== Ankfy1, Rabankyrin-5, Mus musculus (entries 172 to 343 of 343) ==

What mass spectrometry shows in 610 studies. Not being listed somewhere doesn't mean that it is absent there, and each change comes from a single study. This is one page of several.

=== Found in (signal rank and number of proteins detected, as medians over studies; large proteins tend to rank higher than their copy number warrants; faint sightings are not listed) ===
• preMegE bone marrow progenitors; #1800 of 4200 (1 study)
• posterior presomitic mesoderm; #2400 of 7400 (1 study)
• pancreatic epithelial cells; #2100 of 5400 (1 study)
• paw skin; #2400 of 6900 (2 studies, 2200 to 2600)
• MPC3 cells; #1400 of 2500 (1 study)
• NCU10K cells; #1700 of 3600 (1 study)
• lens fiber cells; #1400 of 2400 (1 study)
• mixed forebrain culture; #1700 of 3300 (1 study)
• Pfa1 embryonic fibroblasts; #1300 of 1900 (1 study)
• round spermatids; #2200 of 6100 (2 studies, 2000 to 2500)
• C2C12 myotubes; #1800 of 3800 (3 studies, 900 to 2500)
• pancreatic islets; #2400 of 7200 (4 studies, 1300 to 3400)
• cortico-hippocampal neurons; #1800 of 3800 (1 study)
• granulosa cells; #1600 of 3200 (1 study)
• liver; #2100 of 5200 (69 studies, middle half 1500 to 2600)
• J774A.1 cells; #2200 of 5900 (1 study)
• pelvis; #2300 of 6100 (1 study)
• cortical thymic epithelial cells; #1600 of 2900 (1 study)
• MEF cells; #2100 of 5100 (1 study)
• γδT17 cells; #2300 of 6100 (1 study)
• cerebral cortex; #2300 of 6300 (11 studies, middle half 1600 to 2800)
• striatum; #2200 of 5700 (7 studies, 1400 to 3200)
• hepatocytes; #2500 of 7100 (2 studies, 2000 to 3000)
• tenocytes; #2300 of 6200 (1 study)
• head; #2300 of 5800 (1 study)
• testis; #2300 of 5900 (7 studies, 1200 to 4200)
• cerebral microvessels; #1400 of 2300 (1 study)
• TtT/GF cells; #1300 of 2000 (1 study)
• midbrain; #2200 of 5100 (1 study)
• small cell lung cancer cells; #2300 of 5700 (1 study)
• kidney (Mus musculus with Mouse kidney parvovirus); #1400 of 2100 (1 study)
• calvaria; #2100 of 4600 (1 study)
• olfactory bulb; #1900 of 3600 (3 studies, 190 to 2100)
• brain endothelial cells; #2000 of 4300 (5 studies, 1700 to 2400)
• naive CD8+ T cells; #2100 of 4700 (2 studies, 1800 to 2500)
• femur; #2500 of 6200 (1 study)
• neural progenitor cells; #2100 of 4600 (2 studies, 1000 to 3300)
• MIN6 cells; #2400 of 5600 (2 studies, 2000 to 2700)
• gonadal adipose tissue; #2500 of 6400 (1 study)
• mammary tumor cells; #1600 of 2700 (1 study)
• sperm; #2100 of 4600 (2 studies, 1900 to 2400)
• right atrium; #2400 of 5500 (2 studies, 2300 to 2400)
• saliva; #1700 of 2700 (1 study)
• RAW264.7 cells (Mus musculus with Streptococcus suis); #1700 of 2800 (1 study)
• aorta; #2200 of 4600 (2 studies, 1100 to 3300)
• skin; #1700 of 2700 (3 studies, 1400 to 1900)
• subcutaneous white adipose tissue; #2600 of 6100 (3 studies, 1800 to 2600)
• adipose tissue; #2600 of 6500 (1 study)
• neuroblastoma tumor; #3000 of 8200 (2 studies, 2800 to 3200)
• cerebellum; #2400 of 5500 (9 studies, middle half 2000 to 3000)
• jejunum; #2900 of 7600 (2 studies, 2300 to 3400)
• marginal zone B cells; #2300 of 4900 (1 study)
• splenic marginal zone B cells; #2300 of 4900 (1 study)
• muscle stem cells; #2500 of 5900 (2 studies, 2300 to 2800)
• small intestine; #2600 of 6000 (2 studies, 2000 to 3100)
• liver-recruited macrophages; #2300 of 4600 (1 study)
• hippocampus; #2300 of 4500 (33 studies, middle half 1800 to 2700)
• dentate gyrus; #2300 of 4700 (1 study)
• AML12 cells; #2200 of 4100 (3 studies, 1500 to 2400)
• diaphragm; #2700 of 6100 (1 study)
• left atrium; #2500 of 5300 (2 studies, 2400 to 2600)
• brainstem; #2400 of 5000 (2 studies, 2300 to 2500)
• intestine; #3000 of 7600 (3 studies, 1500 to 3200)
• Paneth cells; #2300 of 4600 (1 study)
• hematopoietic progenitor cells; #2800 of 6600 (1 study)
• oocytes and preimplantation embryos; #1800 of 2600 (1 study)
• lymph node fibroblastic reticular cells; #1800 of 2800 (1 study)
• cardiomyocytes; #2700 of 5800 (2 studies)
• pancreatic ductal adenocarcinoma xenograft (Homo sapiens with Mus musculus); #1900 of 2800 (1 study)
• cortex; #2300 of 4200 (1 study)
• hepatoma cells; #3300 of 8600 (1 study)
• Paneth cells (Mus musculus with Salmonella enterica); #2400 of 4600 (1 study)
• BMA3.1A7 cells; #2700 of 5500 (1 study)
• tendon; #2200 of 3600 (1 study)
• skeletal muscle; #3000 of 6500 (3 studies, 2400 to 3300)
• Neuro-2a cells; #3200 of 7200 (2 studies, 1800 to 4500)
• pancreatic cancer cells; #3200 of 7100 (1 study)
• heart left ventricle; #2600 of 4600 (4 studies, 1800 to 3200)
• induced regulatory T cells; #2300 of 3800 (1 study)
• Th17 cells; #2600 of 4600 (2 studies, 1800 to 3400)
• hypothalamus; #3000 of 6300 (5 studies, 2300 to 4000)
• neural retina; #3000 of 6200 (2 studies, 2900 to 3100)
• kidney tubules; #3000 of 6100 (2 studies, 2700 to 3200)
• cardiac outflow tract; #3000 of 6200 (1 study)
• brown adipose tissue; #2600 of 4700 (8 studies, middle half 2300 to 2900)
• ventral tegmental area; #2200 of 3200 (1 study)
• heart; #2700 of 4800 (10 studies, middle half 2300 to 3000)
• right ventricle; #2700 of 4900 (2 studies, 2600 to 2800)
• primary hepatocytes; #2800 of 4900 (2 studies, 2200 to 3300)
• left ventricle; #2800 of 4900 (3 studies, 2500 to 3600)
• embryonic stem cells; #2800 of 5000 (23 studies, middle half 2200 to 3200)
• Hoxb8 progenitor cells; #2800 of 4800 (1 study)
• quadriceps muscle; #2600 of 4000 (1 study)
• nucleus pulposus; #2700 of 4300 (1 study)
• hippocampal CA pyramidal cell layer; #2600 of 3800 (1 study)
• pancreas; #3500 of 7000 (3 studies, 1700 to 3900)
• circle of Willis; #2700 of 4000 (1 study)
• small intestine epithelium; #3000 of 4900 (1 study)
• pluripotent stem cells; #3800 of 7000 (1 study)
• cultured hippocampal neurons; #3000 of 4400 (1 study)
• cortical GFP-negative cells; #3100 of 4700 (1 study)
• GT1-7 cells; #2900 of 4200 (1 study)
• soleus muscle; #3400 of 4900 (4 studies, 2800 to 3600)
• mammary xenograft tumor (Homo sapiens with Mus musculus); #5400 of 8100 (1 study)

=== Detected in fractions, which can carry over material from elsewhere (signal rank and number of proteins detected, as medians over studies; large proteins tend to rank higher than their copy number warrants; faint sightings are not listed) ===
• bone marrow-derived macrophages, phagosomes; #240 of 2100 (1 study)
• primary myoblasts, cytoplasm; #340 of 3800 (1 study)
• bone marrow-derived macrophages, culture medium; #340 of 1200 (1 study)
• brain endothelial cells, extracellular vesicles; #830 of 4900 (1 study)
• RAW264.7 cells, phagosomes; #630 of 2800 (1 study)
• E0771 LM2 cells, plasma membrane; #740 of 3300 (1 study)
• MH-S cells, extracellular vesicles; #840 of 4300 (1 study)
• small intestinal epithelial cells, cytosol; #1000 of 4900 (1 study)
• lung, extracellular vesicles; #910 of 3600 (1 study)
• dermal microvascular endothelial cells, extracellular vesicles; #870 of 3300 (1 study)
• bone marrow, cytoplasm; #1400 of 7300 (1 study)
• C2C12 cells, cytoplasm; #1400 of 6900 (1 study)
• cerebral cortex, cytosol; #1800 of 8200 (1 study)
• brain and spinal cord, myelin; #1300 of 4400 (1 study)
• hippocampus, cytosol; #1700 of 7800 (1 study)
• cerebral cortex, synaptoneurosomes; #1900 of 8600 (1 study)
• bone marrow neutrophils, neutrophil extracellular traps; #1400 of 4600 (1 study)
• lung, nuclear extract; #1800 of 7400 (1 study)
• liver, cytoplasm; #1800 of 6600 (1 study)
• gonadal white adipocytes, culture medium; #1900 of 6900 (1 study)
• kidney, nuclear extract; #1900 of 7200 (1 study)
• liver, nuclear extract; #1900 of 6500 (1 study)
• brain microvessels, microvascular fragments; #2400 of 9100 (1 study)

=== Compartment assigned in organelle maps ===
• cytoplasm; liver

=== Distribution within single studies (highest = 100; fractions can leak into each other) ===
• spleen 100, thymus 64, lung 16, kidney 6
• cultured microglia 100, BV-2 cells 47, microglia 29
• kidney 100, spleen 97, large intestine 91, bone marrow 87, down to skeletal muscle 32
• dorsal root ganglion 100, sciatic nerve 78, paw skin 40, dorsal spinal cord 26
• fractions of neural stem cells: cytosol 100, whole 48, nucleus 7
• fractions of 4T1 cells: small extracellular vesicles 100, large extracellular vesicles 93, blebbisomes 49, 2800 g pellet 41, down to motile vesicles 22

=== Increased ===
• membrane fraction of bone marrow cells from INR leukemic mice co-cultured with bone marrow endothelial cells | Compound 27 Elovl1 inhibitor (7 days) vs vehicle | 2× (n=3)
• neutrophils differentiated from mouse Hoxb8 cells for 4 days vs mouse Hoxb8 cell-derived progenitors, before differentiation | day 4 neutrophils vs day 0 progenitors, control cells | 2.4× (n=3)
• matrix vesicles isolated from extracellular matrix of MC3T3-E1 mouse osteoblast cultures | day 21 vs day 7 of osteogenic differentiation | 1.4× (n=3)
• allograft tumors of mouse melanoma cells grown in C57BL/6 mice | Ndufs4 knockout vs non-targeting control | 1.4× (n=4)
• primary hepatocytes isolated from liver of adult male C57BL/6NTac mice and 2D-cultured vs liver of adult male C57BL/6NTac mice | 24 h 2D culture of primary hepatocytes vs whole liver | 17× (n=8)
• phagosomes isolated from RAW264.7 mouse macrophages | IFN-γ activation vs resting | 6.3× (n=3)
• right ventricle of mice | Pkp2 conditional knockout vs control | 1.3× (n=5)
• testis of 11-month-old male mice | human aromatase overexpression (AROM+) vs wild type | 1.6× (n=3)

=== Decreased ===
• secreted proteins in concentrated culture supernatant of mouse 9091 pancreatic cancer cells | trametinib plus nintedanib (7 days) vs untreated | 1.5× (n=3)
• primary B cells from mouse lymph nodes | activated vs naive | 2.5× (n=3)
• B cells purified from lymph nodes of adult C57BL/6 mice | anti-CD40 + IL-4 (40 h) vs naive | 2.4× (n=3)
• B cells purified from lymph nodes of adult C57BL/6 mice | anti-IgM (40 h) vs naive | 1.6× (n=3)
• B cells purified from lymph nodes of adult C57BL/6 mice | anti-IgM + anti-CD40 (40 h) vs naive | 1.5× (n=3)
• B cells purified from lymph nodes of adult C57BL/6 mice | anti-IgM + anti-CD40 + IL-4 (40 h) vs naive | 2× (n=3)
• B cells purified from lymph nodes of adult C57BL/6 mice | anti-IgM + IL-4 (40 h) vs naive | 2.5× (n=3)
• brain of C57BL/6J mice | 4 weeks vs 1 week of age | 1.7× (n=9)
• EpCAM+ colonic epithelial cells sorted from distal colon of C57BL/6 mice | wild-type C. rodentium-attached cells (6 dpi) vs uninfected | 1.5× (n=3)
• EpCAM+ colonic epithelial cells sorted from distal colon of C57BL/6 mice | CRM12 C. rodentium-attached cells (6 dpi) vs uninfected | 1.4× (n=3)
• mitochondria isolated from liver of adult C3H/HeJ mice | DEN-induced tumor vs saline-treated liver | 2.4× (n=8)
• liver of BALB/c nude mice | SEKI melanoma xenograft cachexia vs tumour-free controls, males | 1.5× (n=2)
• mouse NIH-3T3 fibroblasts | valinomycin vs vehicle | quantified only in DMSO control (n=3)
• subcutaneous white adipose tissue of male C57BL/6J mice | cold (5 °C) vs thermoneutral (30 °C), 3 weeks | 1.5× (n=5)

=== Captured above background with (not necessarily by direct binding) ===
• streptavidin pull-downs of biotinylated proteins from cultured mouse embryonic cortical neurons | Myc-BirA*-TRIM9 deltaRING pull-down vs Myc-BirA* alone | 2.5× (n=2)
• phagosome lumen proximity-labeling pull-downs from immortalized mouse bone marrow-derived macrophages | HRP-coated E. coli phagosome labeling vs unlabeled E. coli control | 2.3× (n=3)
• pull-downs with biotinylated peptides from sciatic nerve axoplasm of mice | R3 peptide pull-down vs A3 control peptide pull-down | quantified only in R3 peptide (n=3)

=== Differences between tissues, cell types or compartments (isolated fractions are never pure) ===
• extracellular vesicles from mouse 4T1 breast cancer cells | MoVes vs small EVs | 4.2× lower (n=3)
• extracellular vesicles from mouse 4T1 breast cancer cells | MoVes vs large EVs | 4.9× lower (n=3)
• Mus musculus | brain capillary fraction vs whole brain lysate | 3× lower (n=4)
• Mus musculus | dorsal spinal cord vs dorsal root ganglia | 3.8× lower (n=6)
• Mus musculus | kidney vs brain | 1.4× higher (n=2)
• Mus musculus | kidney vs brain | 1.6× higher (n=2)
• mouse neural stem cells | nucleus vs whole cell input | 6.5× lower (n=4)
• mouse neural stem cells | nucleus vs cytosol | 14× lower (n=4)
• heart tissue of mice | right atrium vs right ventricle | 1.7× higher (n=3)
• Mus musculus T-cell blasts | exosomes vs parental cell lysate | 3× lower (n=3)
• Mus musculus | thymus vs spleen | 1.8× lower (n=3)

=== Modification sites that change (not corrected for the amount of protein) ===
• S861 phosphorylation (Q810B6): mouse Ba/F3 pro-B cells expressing JAK2 V617F | Ybx1 shRNA knockdown vs non-targeting shRNA | 2.3× lower (n=4)
• S861 phosphorylation (Q810B6): hippocampus of adult male C57BL/6N mice | pilocarpine-induced status epilepticus vs mock treatment, both 24 h after, diazepam given to both | 1.3× higher (n=4)